# SAUSA300_2140 – D-ornithine--citrate ligase SfnaD in Staphylococcus aureus [A0A0H2XFX5]

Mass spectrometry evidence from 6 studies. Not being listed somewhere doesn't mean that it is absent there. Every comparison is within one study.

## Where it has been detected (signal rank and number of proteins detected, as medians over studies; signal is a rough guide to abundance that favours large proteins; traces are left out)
- cultured cells [no. 990 of 1700 (4 studies, 580 to 1400)]

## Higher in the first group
- 500 µM 2,2-dipyridyl (6 h) vs untreated, in Staphylococcus aureus USA300 LAC wild-type cells grown in TSB: 5.5x (n=3)
- 6 µM L15 (5 h) vs DMSO, in Staphylococcus aureus USA300 Lac (JE2) cells: 2.4x (n=4)
- cefazolin (16 µg/mL) vs untreated, in Staphylococcus aureus USA300 JE2 cultures in BHI broth: 2.1x (n=3)
- growth on bovine serum vs growth on BHI, in Staphylococcus aureus JE2 (MRSA) cultures grown on agar: 5x (n=5)

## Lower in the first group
- growth in milk vs growth on BHI, in Staphylococcus aureus JE2 (MRSA) cultures grown on agar: 2.4x (n=5)
- growth in milk vs growth on bovine serum, in Staphylococcus aureus JE2 (MRSA) cultures grown on agar: 14x (n=5)